Cht9 – Chitinase 9 in Oryza sativa

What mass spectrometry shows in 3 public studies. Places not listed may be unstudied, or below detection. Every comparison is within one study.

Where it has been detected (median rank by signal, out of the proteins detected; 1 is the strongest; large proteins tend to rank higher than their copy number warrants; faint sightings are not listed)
- anther  #640 of 1600 (1 study)
- leaf  #3700 of 7700 (2 studies, 3600 to 3900)

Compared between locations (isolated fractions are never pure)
- Oryza sativa | seed vs leaf | 5.1x lower (n=3)